# Cer 18:2;O/24:0

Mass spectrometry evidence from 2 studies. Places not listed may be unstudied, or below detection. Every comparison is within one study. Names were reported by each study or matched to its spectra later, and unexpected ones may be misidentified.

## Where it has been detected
- CD8+ T cells (Mus musculus)  1 study
- liver (Mus musculus)  1 study
- brain (Mus musculus)  1 study

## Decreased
- activated OT-I CD8+ T cells from mice expanded in culture; phosphoethanolamine (3 days) vs control medium: 1.8x (n=5)